**MED1 (Mediator of RNA polymerase II transcription subunit 1) in Saccharomyces cerevisiae [Q12321]**

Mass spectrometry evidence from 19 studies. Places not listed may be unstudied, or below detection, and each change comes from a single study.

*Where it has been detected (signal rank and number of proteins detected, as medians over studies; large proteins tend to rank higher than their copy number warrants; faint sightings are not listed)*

  cultured cells  #2500 of 3900 (14 studies, middle half 2100 to 2600)

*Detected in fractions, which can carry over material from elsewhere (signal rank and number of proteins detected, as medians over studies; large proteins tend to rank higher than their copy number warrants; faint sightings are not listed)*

  cultured cells, chromatin  #1000 of 4600 (1 study)

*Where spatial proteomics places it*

  nucleus  yeast cells

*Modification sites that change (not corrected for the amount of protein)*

  S389 phosphorylation (Q12321): rapamycin for 1 h vs untreated, in npr1 deletion cells — Saccharomyces cerevisiae cells grown in synthetic dextrose complete medium — 1.5-fold lower (n=3)
  S391 phosphorylation (Q12321): nitrogen starvation vs exponential growth, wild type — Saccharomyces cerevisiae wild-type cells grown in synthetic dextrose complete medium — 2.7-fold higher (n=6)
  S404 phosphorylation (Q12321): rapamycin for 1 h vs untreated, in npr1 deletion cells — Saccharomyces cerevisiae cells grown in synthetic dextrose complete medium — 2.4-fold lower (n=3)
  S404 phosphorylation (Q12321): nitrogen starvation vs exponential growth, wild type — Saccharomyces cerevisiae wild-type cells grown in synthetic dextrose complete medium — 1.5-fold lower (n=6)
  S404 phosphorylation (Q12321): starvation vs exponential growth — Saccharomyces cerevisiae BY4741 cells — 2.6-fold higher (n=2)
  S419 phosphorylation (Q12321): nitrogen starvation vs exponential growth, wild type — Saccharomyces cerevisiae wild-type cells grown in synthetic dextrose complete medium — 5.1-fold lower (n=6)
  S423 phosphorylation (Q12321): rapamycin for 1 h vs untreated, in npr1 deletion cells — Saccharomyces cerevisiae cells grown in synthetic dextrose complete medium — 2.3-fold lower (n=3)
  S423 phosphorylation (Q12321): 8 days of starvation vs exponential growth, both untreated — Saccharomyces cerevisiae cells grown in SD medium — quantified only in day 8 untreated (n=3)